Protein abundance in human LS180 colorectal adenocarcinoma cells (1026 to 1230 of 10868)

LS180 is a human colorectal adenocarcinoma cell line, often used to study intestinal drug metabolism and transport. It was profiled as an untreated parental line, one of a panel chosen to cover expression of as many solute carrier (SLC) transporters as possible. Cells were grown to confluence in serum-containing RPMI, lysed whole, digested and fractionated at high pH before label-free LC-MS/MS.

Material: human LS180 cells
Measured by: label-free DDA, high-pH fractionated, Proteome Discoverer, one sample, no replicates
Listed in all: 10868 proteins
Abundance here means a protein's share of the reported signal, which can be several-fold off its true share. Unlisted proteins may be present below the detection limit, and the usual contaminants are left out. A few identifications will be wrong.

gene,amount (%)
PITPNB,0.02
YLPM1,0.02
PLS3,0.02
SEC23B,0.02
TJP1,0.02
SNRPD1,0.02
PSMB3,0.02
EXOSC10,0.02
ACP1,0.02
AKR7A2,0.02
EPHA2,0.02
UBE2M,0.02
ARHGEF1,0.02
TBCA,0.02
SEC22B,0.02
UBA2,0.02
MTOR,0.02
TKFC,0.02
ATP13A1,0.02
TRA2B,0.02
ADD1,0.02
PRRC2C,0.02
MRPL15,0.02
TFG,0.019
PSMD8,0.019
BDH1,0.019
TCERG1,0.019
ZYX,0.019
GLUD1,0.019
PTPN11,0.019
HMOX2,0.019
ABCF1,0.019
EPHB2,0.019
PPP1R12A,0.019
TCEA1,0.019
ASCC3,0.019
ALDH6A1,0.019
CHMP4B,0.019
MTAP,0.019
RAC1,0.019
SEC23IP,0.019
STRBP,0.019
TP53BP1,0.019
MSH2,0.019
G3BP2,0.019
EHD4,0.019
EDC4,0.019
TPM4,0.019
CHTOP,0.019
RPS24,0.019
CHERP,0.019
NUDT5,0.019
RBM8A,0.019
SLTM,0.019
TPX2,0.019
MRPL39,0.019
BTF3,0.019
DCTN2,0.019
PSMA4,0.019
MCTS1,0.019
DNAJB1,0.019
DHX30,0.019
MYO6,0.019
APMAP,0.018
ILK,0.018
RPL26,0.018
PSMB6,0.018
PKP3,0.018
CCDC6,0.018
CSNK1A1,0.018
SCAMP3,0.018
MIA3,0.018
AGFG1,0.018
PCMT1,0.018
CSK,0.018
PXN,0.018
SRSF2,0.018
CNP,0.018
GOLGA3,0.018
TBCD,0.018
COX5A,0.018
USP10,0.018
TRRAP,0.018
DDX3X,0.018
PTBP3,0.018
PEPD,0.018
CYB5B,0.018
ADNP,0.018
IDH3B,0.018
MTCH2,0.018
TRMT112,0.018
PTPN23,0.018
GET3,0.018
ME1,0.018
ACADM,0.018
PGRMC1,0.018
VPS13C,0.018
COX6C,0.018
IRF2BP2,0.018
HPRT1,0.018
SAFB2,0.018
DNPH1,0.018
NMT1,0.018
SAFB,0.018
NCKAP1,0.018
PTGFRN,0.018
RPA1,0.018
AKR1C3,0.018
SSR4,0.018
PLOD3,0.018
PCYT2,0.018
ARPC3,0.017
UACA,0.017
RAB14,0.017
DDX39A,0.017
UNC45A,0.017
CSNK2B,0.017
COPG2,0.017
EIF3K,0.017
USP39,0.017
COPE,0.017
SMU1,0.017
NDUFA13,0.017
RPS21,0.017
COTL1,0.017
KDM1A,0.017
MSH6,0.017
RFC2,0.017
FERMT1,0.017
TRMT10C,0.017
SOD2,0.017
NCAPD2,0.017
TNPO3,0.017
XPO7,0.017
ELP1,0.017
CALB2,0.017
MYL12B,0.017
NOC2L,0.017
TMEM33,0.017
RAB2A,0.017
SLC16A1,0.017
SRM,0.017
SEC31A,0.017
PCYOX1,0.017
GCDH,0.017
AP1G1,0.017
SEC13,0.017
IQGAP2,0.017
VAT1,0.017
SPAG9,0.017
GBF1,0.017
ACTL6A,0.017
ARHGAP5,0.017
CARM1,0.017
AP2A2,0.017
ACAD9,0.017
SRRM1,0.017
SNW1,0.017
SSR1,0.017
SAMM50,0.017
BCAT2,0.017
GAK,0.017
MOGS,0.017
CASP6,0.016
MTHFD2,0.016
TMX1,0.016
MUC5B,0.016
GSKIP,0.016
USP9X,0.016
CYB5A,0.016
WDR77,0.016
NAPA,0.016
SBDS,0.016
SUPT6H,0.016
ARHGEF16,0.016
ELAC2,0.016
PSIP1,0.016
MYO1E,0.016
CPSF1,0.016
GRSF1,0.016
BZW1,0.016
PDE12,0.016
PPP5C,0.016
NUP160,0.016
CPOX,0.016
LLGL2,0.016
DARS2,0.016
SNRPA,0.016
PPIF,0.016
RRS1,0.016
CCDC124,0.016
CIAPIN1,0.016
GTF3C1,0.016
PON2,0.016
CTSC,0.016
PPAT,0.016
TXNL1,0.016
EHD1,0.016
MRPS22,0.016
PLXNB2,0.016
PRKAR2A,0.016
CDV3,0.016
ARPC4,0.016
NLN,0.016
UBE2K,0.016